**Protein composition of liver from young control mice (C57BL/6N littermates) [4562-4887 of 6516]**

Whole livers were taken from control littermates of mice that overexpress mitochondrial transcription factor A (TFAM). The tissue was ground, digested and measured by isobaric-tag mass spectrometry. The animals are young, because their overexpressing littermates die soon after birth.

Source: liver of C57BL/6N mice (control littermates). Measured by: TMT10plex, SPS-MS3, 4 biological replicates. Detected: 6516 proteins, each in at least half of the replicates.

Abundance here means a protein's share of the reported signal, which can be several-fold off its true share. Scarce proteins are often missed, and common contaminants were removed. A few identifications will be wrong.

4562. Ig heavy chain V region 1-72 (Ighv1-72/Ighv1-62-3) [P06328] — 15 ppm
4563. Chromosome-associated kinesin KIF4 (Kif4) [P33174] — 15 ppm
4564. Nuclear pore complex protein Nup107 (Nup107) [Q8BH74] — 15 ppm
4565. Merlin (Nf2) [P46662] — 15 ppm
4566. Jupiter microtubule associated homolog 1 (Jpt1) [P97825] — 15 ppm
4567. Transcription elongation factor, mitochondrial (Tefm) [Q5SSK3] — 15 ppm
4568. Roquin-1 (Rc3h1) [Q4VGL6] — 15 ppm
4569. Phospholipid transfer protein (Pltp) [P55065] — 15 ppm
4570. Centrosomal protein of 170 kDa (Cep170) [Q6A065] — 15 ppm
4571. Inositol-3-phosphate synthase 1 (Isyna1) [Q9JHU9] — 15 ppm
4572. Double-stranded RNA-specific editase 1 (Adarb1) [Q91ZS8] — 15 ppm
4573. Ribonuclease P protein subunit p38 (Rpp38) [Q80UU2] — 15 ppm
4574. Lysine-specific demethylase 5A (Kdm5a) [Q3UXZ9] — 15 ppm
4575. Exosome complex component RRP41 (Exosc4) [Q921I9] — 15 ppm
4576. Ubiquitin-conjugating enzyme E2 Q1 (Ube2q1) [Q7TSS2] — 15 ppm
4577. Solute carrier family 12 member 9 (Slc12a9) [Q99MR3] — 15 ppm
4578. Predicted gene, 55359 (Gm55359) [A0A2I3BQS8] — 15 ppm
4579. Transcriptional regulator ERG (Erg) [P81270] — 15 ppm
4580. Cotranscriptional regulator ARB2A (Arb2a) [Q3TNH5] — 15 ppm
4581. Glycolipid transfer protein domain-containing protein 2 (Gltpd2) [Q8K0R6] — 15 ppm
4582. Guanine deaminase (Gda) [Q9R111] — 15 ppm
4583. Transmembrane protein 120A (Tmem120a) [Q8C1E7] — 15 ppm
4584. Profilin-2 (Pfn2) [Q9JJV2] — 15 ppm
4585. Zinc finger SWIM domain-containing protein 8 (Zswim8) [Q3UHH1] — 15 ppm
4586. Dimethylaniline monooxygenase [N-oxide-forming] 2 (Fmo2) [Q8K2I3] — 15 ppm
4587. F-box only protein 38 (Fbxo38) [Q8BMI0] — 15 ppm
4588. Nucleolar protein 9 (Nop9) [Q8BMC4] — 15 ppm
4589. Enolase-phosphatase E1 (Enoph1) [Q8BGB7] — 15 ppm
4590. Chromodomain-helicase-DNA-binding protein 8 (Chd8) [Q09XV5] — 15 ppm
4591. Pygopus 2 (Pygo2) [Q3V113] — 15 ppm
4592. Protein odr-4 homolog (Odr4) [Q4PJX1] — 15 ppm
4593. Dedicator of cytokinesis protein 8 (Dock8) [Q8C147] — 15 ppm
4594. Ribonucleoside-diphosphate reductase large subunit (Rrm1) [P07742] — 15 ppm
4595. HEAT repeat-containing protein 5B (Heatr5b) [Q8C547] — 15 ppm
4596. Complement C1q subcomponent subunit C (C1qc) [Q02105] — 15 ppm
4597. Chromatin-remodeling ATPase INO80 (Ino80) [Q6ZPV2] — 15 ppm
4598. NHS-like protein 1 (Nhsl1) [Q8CAF4] — 15 ppm
4599. Protein TASOR (Tasor) [Q69ZR9] — 15 ppm
4600. tRNA dimethylallyltransferase (Trit1) [Q80UN9] — 15 ppm
4601. Melanoma-associated antigen D1 (Maged2) [Q9ER67] — 15 ppm
4602. BMS1 homolog, ribosome assembly protein (Yeast) (Bms1) [Q6PGF5] — 15 ppm
4603. Chromodomain-helicase-DNA-binding protein 1-like (Chd1l) [Q9CXF7] — 15 ppm
4604. Glycogen synthase kinase-3 alpha (Gsk3a) [Q2NL51] — 15 ppm
4605. DNA polymerase alpha catalytic subunit (Pola1) [P33609] — 15 ppm
4606. ATP-binding cassette sub-family C member 3 (Abcc3) [B2RX12] — 15 ppm
4607. Ribosomal protein S6 kinase delta-1 (Rps6kc1) [Q8BLK9] — 15 ppm
4608. Poly(A) polymerase alpha (Papola) [Q61183] — 15 ppm
4609. Retinol-binding protein 2 (Rbp2) [Q08652] — 15 ppm
4610. Importin subunit alpha-4 (Kpna3) [O35344] — 15 ppm
4611. NEDD8-activating enzyme E1 catalytic subunit (Uba3) [Q8C878] — 15 ppm
4612. Gene model 561, (NCBI) (Smim26) [Q3V460] — 15 ppm
4613. Myeloid differentiation primary response protein MyD88 (Myd88) [P22366] — 15 ppm
4614. E3 ubiquitin-protein ligase TRIM21 (Trim21) [Q62191] — 15 ppm
4615. Small ribosomal subunit protein uS3m (Mrps24) [Q9CQV5] — 15 ppm
4616. NudC domain-containing protein 3 (Nudcd3) [Q8R1N4] — 15 ppm
4617. Dedicator of cytokinesis protein 6 (Dock6) [Q8VDR9] — 15 ppm
4618. Protein C3orf33 homolog (Q8BN57) — 15 ppm
4619. Pancreatic alpha-amylase 2a5 (Amy2a5) [P00688] — 15 ppm
4620. Cytochrome P450 2C40 (Cyp2c40) [P56657] — 15 ppm
4621. CUGBP, Elav-like family member 2 (Celf2) [V9GX43] — 15 ppm
4622. Insulin-like growth factor-binding protein complex acid labile subunit (Igfals) [P70389] — 15 ppm
4623. Peroxisomal acyl-coenzyme A oxidase 3 (Acox3) [Q9EPL9] — 15 ppm
4624. RNA-binding protein Nova-2 (Nova2) [A0A1W2P872] — 15 ppm
4625. BLOC-1-related complex subunit 6 (Borcs6) [Q9D6W8] — 15 ppm
4626. Coiled-coil-helix-coiled-coil-helix domain-containing protein 5 (Chchd5) [Q9CQP3] — 15 ppm
4627. Phospholipid transfer protein C2CD2L (C2cd2l) [Q80X80] — 15 ppm
4628. Conserved oligomeric Golgi complex subunit 5 (Cog5) [Q8C0L8] — 15 ppm
4629. Ral GTPase-activating protein subunit beta (Ralgapb) [Q8BQZ4] — 14 ppm
4630. Cytochrome c oxidase assembly factor 4 homolog, mitochondrial (COA4) [Q8BT51] — 14 ppm
4631. Mitochondrial inner membrane protease subunit 1 (Immp1l) [Q9CQU8] — 14 ppm
4632. Kinase (Itpkb) [B2RXC2] — 14 ppm
4633. Receptor-interacting serine/threonine-protein kinase 3 (Ripk3) [Q9QZL0] — 14 ppm
4634. DDRGK domain-containing protein 1 (Ddrgk1) [Q80WW9] — 14 ppm
4635. GTPase HRas (Hras) [Q61411] — 14 ppm
4636. Apoptosis-stimulating of p53 protein 1 (Ppp1r13b) [Q62415] — 14 ppm
4637. P2R1A-PPP2R2A-interacting phosphatase regulator 1 (Pabir1) [Q9DB52] — 14 ppm
4638. WASH complex subunit 3 (Washc3) [Q9CR27] — 14 ppm
4639. Dedicator of cytokinesis protein 5 (Dock5) [B2RY04] — 14 ppm
4640. tRNA pseudouridine synthase-like 1 (Pusl1) [A2ADA5] — 14 ppm
4641. Tyrosine aminotransferase (Tat) [Q8QZR1] — 14 ppm
4642. BET1-like protein (Bet1l) [O35153] — 14 ppm
4643. CB1 cannabinoid receptor-interacting protein 1 (Cnrip1) [Q5M8N0] — 14 ppm
4644. Ras-related C3 botulinum toxin substrate 2 (Rac2) [Q05144] — 14 ppm
4645. TBC1 domain family member 17 (Tbc1d17) [Q8BYH7] — 14 ppm
4646. Serine/threonine-protein kinase D2 (Prkd2) [Q8BZ03] — 14 ppm
4647. Proton-coupled zinc antiporter SLC30A1 (Slc30a1) [Q60738] — 14 ppm
4648. Beta-adrenergic receptor kinase 1 (Grk2) [Q99MK8] — 14 ppm
4649. Integrin beta-3 (Itgb3) [O54890] — 14 ppm
4650. Immunoglobulin kappa variable 6-15 (Igkv6-15) [A0A140T8M5] — 14 ppm
4651. GA-binding protein subunit beta-1 (Gabpb1) [Q00420] — 14 ppm
4652. Bromodomain and PHD finger-containing protein 3 (Brpf3) [B2KF05] — 14 ppm
4653. Inactive pancreatic lipase-related protein 1 (Pnliprp1) [Q5BKQ4] — 14 ppm
4654. Protein tyrosine phosphatase type IVA 2 (Ptp4a2) [O70274] — 14 ppm
4655. U6 snRNA-associated Sm-like protein LSm3 (Lsm3) [P62311] — 14 ppm
4656. Vesicle transport protein USE1 (Use1) [Q9CQ56] — 14 ppm
4657. Leucine carboxyl methyltransferase 1 (Lcmt1) [A2RTH5] — 14 ppm
4658. FYVE, RhoGEF and PH domain-containing protein 5 (Fgd5) [Q80UZ0] — 14 ppm
4659. Disintegrin and metalloproteinase domain-containing protein 10 (Adam10) [O35598] — 14 ppm
4660. CDK5 regulatory subunit-associated protein 2 (Cdk5rap2) [Q8K389] — 14 ppm
4661. Neutrophil cytosol factor 1 (Ncf1) [Q09014] — 14 ppm
4662. Histone chaperone ASF1A (Asf1a) [Q9CQE6] — 14 ppm
4663. AT-rich interactive domain-containing protein 4A (Arid4a) [F8VPQ2] — 14 ppm
4664. Lethal(2) giant larvae protein homolog 1 (Llgl1) [Q80Y17] — 14 ppm
4665. SH3 domain-binding glutamic acid-rich-like protein 3 (Sh3bgrl3) [Q91VW3] — 14 ppm
4666. Mediator of RNA polymerase II transcription subunit 12 (Med12) [A2AGH6] — 14 ppm
4667. Serine/threonine-protein kinase LATS1 (Lats1) [Q8BYR2] — 14 ppm
4668. Arf-GAP with GTPase, ANK repeat and PH domain-containing protein 3 (Agap3) [Q8VHH5] — 14 ppm
4669. Calcium/calmodulin-dependent protein kinase type 1 (Camk1) [Q91YS8] — 14 ppm
4670. Amyloid beta A4 precursor protein-binding family B member 1-interacting protein (Apbb1ip) [Q8R5A3] — 14 ppm
4671. UPF0488 protein C8orf33 homolog (Q3U6N9) — 14 ppm
4672. Heparan N-sulfatase (Sgsh) [Q9EQ08] — 14 ppm
4673. Mitochondrial outer membrane protein SLC25A46 (Slc25a46) [Q9CQS4] — 14 ppm
4674. Neutral alpha-glucosidase C (Ganc) [Q8BVW0] — 14 ppm
4675. Golgi membrane protein 1 (Golm1) [Q91XA2] — 14 ppm
4676. 3'-5' RNA helicase YTHDC2 (Ythdc2) [B2RR83] — 14 ppm
4677. Probable ATP-dependent RNA helicase DDX52 (Ddx52) [Q8K301] — 14 ppm
4678. Fructose-2,6-bisphosphatase TIGAR (Tigar) [Q8BZA9] — 14 ppm
4679. Prolyl endopeptidase-like (Prepl) [Q8C167] — 14 ppm
4680. Importin-4 (Ipo4) [Q8VI75] — 14 ppm
4681. ARL14 effector protein (Arl14ep) [Q8BIX3] — 14 ppm
4682. Engulfment and cell motility protein 3 (Elmo3) [Q8BYZ7] — 14 ppm
4683. Very-long-chain (3R)-3-hydroxyacyl-CoA dehydratase 2 (Hacd2) [Q9D3B1] — 14 ppm
4684. Growth factor receptor-bound protein 10 (Grb10) [Q60760] — 14 ppm
4685. Cytochrome c oxidase subunit 7A2-like, mitochondrial (Cox7a2l) [Q61387] — 14 ppm
4686. Ras-related protein Rab-8B (Rab8b) [P61028] — 14 ppm
4687. Zinc finger protein 24 (Znf24) [Q91VN1] — 14 ppm
4688. Small nuclear ribonucleoprotein G (Snrpg) [P62309] — 14 ppm
4689. Amyloid beta precursor like protein 2 (Aplp2) [Q06335] — 14 ppm
4690. Condensin complex subunit 1 (Ncapd2) [Q8K2Z4] — 14 ppm
4691. Huntingtin (Htt) [P42859] — 14 ppm
4692. Ubiquitin carboxyl-terminal hydrolase 3 (Usp3) [Q91W36] — 14 ppm
4693. Target of EGR1 protein 1 (Toe1) [Q9D2E2] — 14 ppm
4694. Tight junction-associated protein 1 (Tjap1) [Q9DCD5] — 14 ppm
4695. Protein jagunal homolog 1 (Jagn1) [Q5XKN4] — 14 ppm
4696. Glutathione peroxidase 3 (Gpx3) [P46412] — 14 ppm
4697. Small ribosomal subunit protein mS38 (Aurkaip1) [Q9DCJ7] — 14 ppm
4698. Trafficking protein particle complex subunit 13 (Trappc13) [Q3TIR1] — 14 ppm
4699. Mitofusin-2 (Mfn2) [Q80U63] — 14 ppm
4700. Malectin (Mlec) [Q6ZQI3] — 14 ppm
4701. Zinc finger protein ZFPM1 (Zfpm1) [O35615] — 14 ppm
4702. RanBP-type and C3HC4-type zinc finger-containing protein 1 (Rbck1) [Q9WUB0] — 14 ppm
4703. Multiple myeloma tumor-associated protein 2 homolog (Mmtag2) [Q99LX5] — 14 ppm
4704. Charged multivesicular body protein 6 (Chmp6) [P0C0A3] — 14 ppm
4705. Myotubularin-related protein 12 (Mtmr12) [Q80TA6] — 14 ppm
4706. TNFAIP3-interacting protein 2 (Tnip2) [Q99JG7] — 14 ppm
4707. Ras GTPase-activating protein 3 (Rasa3) [Q60790] — 14 ppm
4708. Cytochrome c oxidase copper chaperone (Cox17) [P56394] — 14 ppm
4709. rRNA methyltransferase 3, mitochondrial (Mrm3) [Q5ND52] — 14 ppm
4710. Integrin beta-4 (Itgb4) [A2A863] — 14 ppm
4711. DnaJ homolog subfamily C member 24 (Dnajc24) [Q91ZF0] — 14 ppm
4712. WASH complex subunit 4 (Washc4) [Q3UMB9] — 14 ppm
4713. H(+)/Cl(-) exchange transporter 4 (Clcn4) [Q61418] — 14 ppm
4714. Breast cancer anti-estrogen resistance protein 3 homolog (Bcar3) [Q9QZK2] — 14 ppm
4715. Mannosyl-oligosaccharide 1,2-alpha-mannosidase IB (Man1a2) [P39098] — 14 ppm
4716. ER degradation-enhancing alpha-mannosidase-like protein 2 (Edem2) [Q8BJT9] — 14 ppm
4717. Ankyrin repeat domain-containing protein 40 (Ankrd40) [Q5SUE8] — 14 ppm
4718. Ubiquitin-like modifier-activating enzyme 7 (Uba7) [Q9DBK7] — 14 ppm
4719. UV-stimulated scaffold protein A (Uvssa) [Q9D479] — 14 ppm
4720. Rho-related GTP-binding protein RhoC (Rhoc) [Q62159] — 14 ppm
4721. Chromatin assembly factor 1 subunit A (Chaf1a) [Q9QWF0] — 14 ppm
4722. Ubiquitin-like protein 5 (Ubl5) [Q9EPV8] — 14 ppm
4723. FK506-binding protein-like (Fkbpl) [O35450] — 14 ppm
4724. Serine/threonine-protein kinase B-raf (Braf) [P28028] — 14 ppm
4725. Deoxynucleotidyltransferase terminal-interacting protein 1 (Dnttip1) [Q99LB0] — 14 ppm
4726. COMM domain-containing protein 5 (Commd5) [Q8R395] — 14 ppm
4727. Ubiquitin thioesterase OTU1 (Yod1) [Q8CB27] — 14 ppm
4728. cGMP-inhibited 3',5'-cyclic phosphodiesterase 3B (Pde3b) [Q61409] — 14 ppm
4729. CTD small phosphatase-like protein 2 (Ctdspl2) [Q8BG15] — 14 ppm
4730. UPF0690 protein C1orf52 homolog (2410004B18Rik) [Q9CWU4] — 14 ppm
4731. Protein PAT1 homolog 1 (Patl1) [Q3TC46] — 14 ppm
4732. R3H and coiled-coil domain-containing protein 1 (R3hcc1) [Q8BSI6] — 14 ppm
4733. Bifunctional heparan sulfate N-deacetylase/N-sulfotransferase 1 (Ndst1) [Q3UHN9] — 14 ppm
4734. Disks large-associated protein 5 (Dlgap5) [Q8K4R9] — 14 ppm
4735. Histone deacetylase complex subunit SAP30L (Sap30l) [Q5SQF8] — 14 ppm
4736. TSC22 domain family protein 3 (Tsc22d3) [Q9Z2S7] — 14 ppm
4737. aldose reductase (Akr1b10) [G5E895] — 14 ppm
4738. Geranylgeranyl transferase type-2 subunit beta (Rabggtb) [P53612] — 14 ppm
4739. Death domain-containing protein CRADD (Cradd) [O88843] — 14 ppm
4740. Late secretory pathway protein AVL9 homolog (Avl9) [Q80U56] — 13 ppm
4741. Arylsulfatase G (Arsg) [Q3TYD4] — 13 ppm
4742. Conserved oligomeric Golgi complex subunit 6 (Cog6) [Q8R3I3] — 13 ppm
4743. Hereditary hemochromatosis protein homolog (Hfe) [P70387] — 13 ppm
4744. Max-like protein X (Mlx) [O08609] — 13 ppm
4745. Torsin-1A-interacting protein 1 (Tor1aip1) [Q921T2] — 13 ppm
4746. Lysozyme C-2 (Lyz2/Lyz1) [P08905] — 13 ppm
4747. Inner centromere protein (Incenp) [Q9WU62] — 13 ppm
4748. Transmembrane and coiled-coil domains protein 1 (Tmcc1) [Q69ZZ6] — 13 ppm
4749. Mitogen-activated protein kinase kinase kinase 5 (Map3k5) [O35099] — 13 ppm
4750. Src kinase-associated phosphoprotein 2 (Skap2) [Q3UND0] — 13 ppm
4751. Mitoguardin 2 (Miga2) [Q8BK03] — 13 ppm
4752. Beta-adducin (Add2) [Q9QYB8] — 13 ppm
4753. Mitochondrial carrier homolog 1 (Mtch1) [Q791T5] — 13 ppm
4754. Histone-lysine N-methyltransferase SETDB2 (Setdb2) [Q8C267] — 13 ppm
4755. RNA-binding protein PNO1 (Pno1) [Q9CPS7] — 13 ppm
4756. Costars family protein ABRACL (Abracl) [Q4KML4] — 13 ppm
4757. Receptor-type tyrosine-protein phosphatase kappa (Ptprk) [P35822] — 13 ppm
4758. (Lyso)-N-acylphosphatidylethanolamine lipase (Abhd4) [Q8VD66] — 13 ppm
4759. tRNA N6-adenosine threonylcarbamoyltransferase, mitochondrial (Osgepl1) [Q6PEB4] — 13 ppm
4760. DNA-dependent protein kinase catalytic subunit (Prkdc) [P97313] — 13 ppm
4761. Neutrophil cytosol factor 4 (Ncf4) [P97369] — 13 ppm
4762. Ubiquitin thioesterase otulin (Otulin) [Q3UCV8] — 13 ppm
4763. Probable ATP-dependent RNA helicase DDX56 (Ddx56) [Q9D0R4] — 13 ppm
4764. CMP-N-acetylneuraminate-beta-galactosamide-alpha-2,3-sialyltransferase 1 (St3gal1) [P54751] — 13 ppm
4765. Collectin-11 (Colec11) [Q3SXB8] — 13 ppm
4766. NADPH oxidase 2 (Cybb) [Q61093] — 13 ppm
4767. Poliovirus receptor (Pvr) [Q8K094] — 13 ppm
4768. AF4/FMR2 family member 4 (Aff4) [Q9ESC8] — 13 ppm
4769. Interferon alpha-inducible protein 27-like protein 2B (Ifi27l2b) [Q8VC49] — 13 ppm
4770. Disks large homolog 5 (Dlg5) [E9Q9R9] — 13 ppm
4771. Caspase recruitment domain family, member 6 (Card6) [E9PWH2] — 13 ppm
4772. Prenylated Rab acceptor protein 1 (Rabac1) [Q9Z0S9] — 13 ppm
4773. E3 ubiquitin-protein ligase MARCHF5 (Marchf5) [Q3KNM2] — 13 ppm
4774. E3 ubiquitin-protein ligase RING1 (Ring1) [O35730] — 13 ppm
4775. Ras association domain-containing protein 8 (Rassf8) [Q8CJ96] — 13 ppm
4776. Threonine synthase-like 1 (Thnsl1) [Q8BH55] — 13 ppm
4777. Elongator complex protein 3 (Elp3) [Q9CZX0] — 13 ppm
4778. Large ribosomal subunit protein mL52 (Mrpl52) [Q9D0Y8] — 13 ppm
4779. Divergent protein kinase domain 2A (Dipk2a) [Q3USZ8] — 13 ppm
4780. Dynactin subunit 6 (Dctn6) [Q9WUB4] — 13 ppm
4781. CLK4-associating serine/arginine rich protein (Clasrp) [Q8CFC7] — 13 ppm
4782. Phosphatidylglycerophosphatase and protein-tyrosine phosphatase 1 (Ptpmt1) [Q66GT5] — 13 ppm
4783. Pentatricopeptide repeat-containing protein 1, mitochondrial (Ptcd1) [Q8C2E4] — 13 ppm
4784. Serine/threonine-protein kinase 38-like (Stk38l) [Q7TSE6] — 13 ppm
4785. Glycerol-3-phosphate acyltransferase 4 (Gpat4) [Q8K2C8] — 13 ppm
4786. Guanine nucleotide exchange factor VAV2 (Vav2) [Q60992] — 13 ppm
4787. Serine/threonine-protein phosphatase 2A 55 kDa regulatory subunit B delta isoform (Ppp2r2d/Ppp2r2b) [Q925E7] — 13 ppm
4788. Zinc finger protein 644 (Zfp644) [E9Q624] — 13 ppm
4789. RNA exonuclease 1 homolog (Rexo1) [Q7TT28] — 13 ppm
4790. Gamma-tubulin complex component 3 (Tubgcp3) [P58854] — 13 ppm
4791. Synaptotagmin-like protein 4 (Sytl4) [Q9R0Q1] — 13 ppm
4792. Selenoprotein M (Selenom) [Q8VHC3] — 13 ppm
4793. Macrophage-expressed gene 1 protein (Mpeg1) [A1L314] — 13 ppm
4794. Superkiller complex protein 3 (Skic3) [F8VPK0] — 13 ppm
4795. Protein capicua homolog (Cic) [Q924A2] — 13 ppm
4796. Sodium/potassium-transporting ATPase subunit beta-3 (Atp1b3) [P97370] — 13 ppm
4797. Ubiquinol-cytochrome c reductase complex assembly factor 1 (Uqcc1) [Q9CWU6] — 13 ppm
4798. Carboxyl-terminal PDZ ligand of neuronal nitric oxide synthase protein (Nos1ap) [Q9D3A8] — 13 ppm
4799. BAG family molecular chaperone regulator 4 (Bag4) [Q8CI61] — 13 ppm
4800. Zinc finger protein 687 (Znf687) [Q9D2D7] — 13 ppm
4801. SPARC-like protein 1 (Sparcl1) [P70663] — 13 ppm
4802. Mitochondrial mRNA pseudouridine synthase Rpusd3 (Rpusd3) [Q14AI6] — 13 ppm
4803. ATR-interacting protein (Atrip) [Q8BMG1] — 13 ppm
4804. F-box only protein 7 (Fbxo7) [Q3U7U3] — 13 ppm
4805. Protein WWC2 (Wwc2) [Q6NXJ0] — 13 ppm
4806. Glycerophosphocholine phosphodiesterase GPCPD1 (Gpcpd1) [Q8C0L9] — 13 ppm
4807. Serine/threonine-protein kinase TBK1 (Tbk1) [Q9WUN2] — 13 ppm
4808. Complement component C8 gamma chain (C8g) [Q8VCG4] — 13 ppm
4809. Syntaxin-binding protein 6 (Stxbp6) [Q8R3T5] — 13 ppm
4810. Serine/threonine-protein phosphatase 6 regulatory ankyrin repeat subunit A (Ankrd28) [Q505D1] — 13 ppm
4811. Exosome complex component RRP46 (Exosc5) [Q9CRA8] — 13 ppm
4812. TBC1 domain family member 22A (Tbc1d22a) [Q8R5A6] — 13 ppm
4813. C4b-binding protein (C4bpa) [P08607] — 13 ppm
4814. Processing of precursor 1, ribonuclease P/MRP family, (S. cerevisiae) (Pop1) [Q9D4G5] — 13 ppm
4815. Nuclear prelamin A recognition factor (Narf) [Q9CYQ7] — 13 ppm
4816. Aspartate--tRNA ligase, mitochondrial (Dars2) [Q8BIP0] — 13 ppm
4817. Disintegrin and metalloproteinase domain-containing protein 23 (Adam23) [Q9R1V7] — 13 ppm
4818. Kinesin light chain (Klc2) [Q91YS4] — 13 ppm
4819. Ras-related protein Rab-21 (Rab21) [P35282] — 13 ppm
4820. CTP synthase 1 (Ctps1) [P70698] — 13 ppm
4821. Calcium load-activated calcium channel (Tmco1) [Q921L3] — 13 ppm
4822. General transcription factor IIH subunit 1 (Gtf2h1) [Q9DBA9] — 13 ppm
4823. Biogenesis of lysosome-related organelles complex 1 subunit 1 (Bloc1s1) [O55102] — 13 ppm
4824. DENN domain containing 4A (Dennd4a) [E9Q8V6] — 13 ppm
4825. DNA helicase B (Helb) [Q6NVF4] — 13 ppm
4826. Vacuolar protein sorting-associated protein 53 homolog (Vps53) [Q8CCB4] — 13 ppm
4827. ADP-ribosylation factor-like protein 2 (Arl2) [Q9D0J4] — 13 ppm
4828. Pre-mRNA-splicing factor SLU7 (Slu7) [Q8BHJ9] — 13 ppm
4829. Interferon regulatory factor 2 (Irf2) [P23906] — 13 ppm
4830. Condensin-2 complex subunit H2 (Ncaph2) [Q8BSP2] — 13 ppm
4831. Methyltransferase like 27 (Mettl27) [Q8BY07] — 13 ppm
4832. NADH dehydrogenase [ubiquinone] 1 beta subcomplex subunit 1 (Ndufb1) [P0DN34] — 13 ppm
4833. Exportin-7 (Xpo7) [Q9EPK7] — 13 ppm
4834. Integrator complex subunit 5 (Ints5) [Q8CHT3] — 13 ppm
4835. RWD domain-containing protein 4 (Rwdd4) [Q9CPR1] — 13 ppm
4836. Phosphorylated adapter RNA export protein (Phax) [Q9JJT9] — 13 ppm
4837. AP-3 complex subunit sigma-1 (Ap3s1) [Q9DCR2] — 12 ppm
4838. Uncharacterized protein C6orf47 homolog (D17h6s53e) [Q9Z1R4] — 12 ppm
4839. Calcium uptake protein 1, mitochondrial (Micu1) [Q8VCX5] — 12 ppm
4840. Bromodomain-containing protein 7 (Brd7) [O88665] — 12 ppm
4841. Phosducin-like protein 3 (Pdcl3) [Q8BVF2] — 12 ppm
4842. U6 snRNA-associated Sm-like protein LSm2 (Lsm2) [O35900] — 12 ppm
4843. Insulin-like growth factor-binding protein 5 (Igfbp5) [Q07079] — 12 ppm
4844. Anoctamin-6 (Ano6) [Q6P9J9] — 12 ppm
4845. BLOC-1-related complex subunit 7 (Borcs7) [Q9CRC6] — 12 ppm
4846. Protein S100-A4 (S100a4) [P07091] — 12 ppm
4847. LysM and putative peptidoglycan-binding domain-containing protein 1 (Lysmd1) [Q9D0E3] — 12 ppm
4848. FHF complex subunit HOOK-interacting protein 1B (Fhip1b) [Q3U2I3] — 12 ppm
4849. Receptor-type tyrosine-protein phosphatase gamma (Ptprg) [Q05909] — 12 ppm
4850. tRNA pseudouridine synthase Pus10 (Pus10) [Q9D3U0] — 12 ppm
4851. ER membrane protein complex subunit 5 (Mmgt1) [Q8K273] — 12 ppm
4852. GDP-D-glucose phosphorylase 1 (Gdpgp1) [Q3TLS3] — 12 ppm
4853. Golgi-associated plant pathogenesis-related protein 1 (Glipr2) [Q9CYL5] — 12 ppm
4854. Bromodomain-containing protein 1 (Brd1) [G5E8P1] — 12 ppm
4855. RNA helicase aquarius (Aqr) [Q8CFQ3] — 12 ppm
4856. Alpha-mannosidase 2C1 (Man2c1) [Q91W89] — 12 ppm
4857. Tubulin-specific chaperone D (Tbcd) [Q8BYA0] — 12 ppm
4858. Zinc finger protein 219 (Znf219) [Q6IQX8] — 12 ppm
4859. Long-chain fatty acid transport protein 4 (Slc27a4) [Q91VE0] — 12 ppm
4860. Inositol polyphosphate-4-phosphatase type I A (Inpp4a) [Q9EPW0] — 12 ppm
4861. NEDD4-binding protein 2-like 2 (N4bp2l2) [Q8JZS6] — 12 ppm
4862. Serpin A11 (Serpina11) [Q8CIE0] — 12 ppm
4863. Transcription factor ETV6 (Etv6) [P97360] — 12 ppm
4864. Poly(ADP-ribose) glycohydrolase (Parg) [O88622] — 12 ppm
4865. Apolipoprotein F (Apof) [Q91V80] — 12 ppm
4866. Protein DPCD (Dpcd) [Q8BPA8] — 12 ppm
4867. Mitochondrial fission regulator 1 (Mtfr1) [Q99MB2] — 12 ppm
4868. Small EDRK-rich factor 2 (Serf2) [P84102] — 12 ppm
4869. Aryl hydrocarbon receptor (Ahr) [P30561] — 12 ppm
4870. DNA repair protein XRCC4 (Xrcc4) [Q924T3] — 12 ppm
4871. Arkadia (RNF111) N-terminal like PKA signaling regulator 2N (Ark2n) [Q0VAW6] — 12 ppm
4872. DNA-directed RNA polymerase II subunit RPB4 (Polr2d) [Q9D7M8] — 12 ppm
4873. Apolipoprotein C-IV (Apoc4) [Q61268] — 12 ppm
4874. WW domain-containing oxidoreductase (Wwox) [Q91WL8] — 12 ppm
4875. Nuclear receptor coactivator 1 (Ncoa1) [P70365] — 12 ppm
4876. Serine/threonine-protein kinase 25 (Stk25) [Q9Z2W1] — 12 ppm
4877. Metalloendopeptidase OMA1, mitochondrial (Oma1) [Q9D8H7] — 12 ppm
4878. Dystrobrevin beta (Dtnb) [O70585] — 12 ppm
4879. Tetratricopeptide repeat protein 32 (Ttc32) [Q9DAC7] — 12 ppm
4880. Ubiquitin-conjugating enzyme E2 E2 (Ube2e2) [Q91W82] — 12 ppm
4881. Sorting nexin-17 (Snx17) [Q8BVL3] — 12 ppm
4882. RNA-binding protein 45 (Rbm45) [Q8BHN5] — 12 ppm
4883. Transformer-2 protein homolog alpha (Tra2a) [Q6PFR5] — 12 ppm
4884. Nucleolar complex protein 2 homolog (Noc2l) [Q9WV70] — 12 ppm
4885. Protoheme IX farnesyltransferase, mitochondrial (Cox10) [Q8CFY5] — 12 ppm
4886. PHD and RING finger domain-containing protein 1 (Phrf1) [A6H619] — 12 ppm
4887. Histone H3.3 (H3-3a/H3-5) [P84244] — 12 ppm